# Mus musculus Zfp874b (Regulator of sex-limitation candidate 16)

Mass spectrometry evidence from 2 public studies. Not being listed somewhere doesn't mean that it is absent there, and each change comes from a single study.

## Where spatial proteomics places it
  cytoplasm  liver

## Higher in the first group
  primary CD4+ T cells from mice transduced with a Foxk1 vector vs primary CD4+ T cells from mice transduced with an empty vector; FOXK1 overexpression vs empty vector, both activated with CD3/CD28 for 48 h: 1.6x (n=4)

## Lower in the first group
  primary CD4+ T cells from mice transduced with an empty vector; CD3/CD28 activation for 48 h vs non-stimulated, empty vector: 1.6x (n=4)